A0A0D9RFF7, 40S ribosomal protein S4 in Chlorocebus sabaeus

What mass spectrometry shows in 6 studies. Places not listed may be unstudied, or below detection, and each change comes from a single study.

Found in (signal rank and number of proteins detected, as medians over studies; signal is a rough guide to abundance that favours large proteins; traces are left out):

COS-7 cells | #84 of 7900 (1 study)
Vero E6 cells | #170 of 5100 (2 studies, 110 to 230)
Vero E6 cells (Chlorocebus sabaeus with Severe acute respiratory syndrome coronavirus 2) | #100 of 1600 (5 studies, 93 to 160)